SAUSA300_2148 – Alpha/beta hydrolase, Staphylococcus aureus [A0A0H2XJ93]

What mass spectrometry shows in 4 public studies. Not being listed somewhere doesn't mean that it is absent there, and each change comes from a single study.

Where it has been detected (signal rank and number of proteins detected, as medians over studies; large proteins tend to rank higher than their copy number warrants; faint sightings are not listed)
* cultured cells | #850 of 1900 (3 studies, 790 to 1100)

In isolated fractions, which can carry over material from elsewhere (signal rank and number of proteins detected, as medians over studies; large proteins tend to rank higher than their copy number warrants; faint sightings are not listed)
* cultured cells, culture medium | #300 of 1400 (1 study)

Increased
* Staphylococcus aureus USA300 Lac (JE2) cells | 6 µM L15 (5 h) vs DMSO | 4.8× (n=4)
* secreted proteins from Staphylococcus aureus USA300 LAC cultures grown in TSB | 6 h vs 3 h of growth | 1.9× (n=4)
* secreted proteins from Staphylococcus aureus USA300 LAC cultures grown in TSB | 16 h vs 3 h of growth | 6.5× (n=4)
* Staphylococcus aureus JE2 (MRSA) cultures grown on agar | growth in milk vs growth on BHI | 4.1× (n=5)
* Staphylococcus aureus JE2 (MRSA) cultures grown on agar | growth in milk vs growth on bovine serum | 6× (n=5)

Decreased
* cells of Staphylococcus aureus USA300 LAC grown in TSB | 16 h vs 3 h of growth | 1.6× (n=4)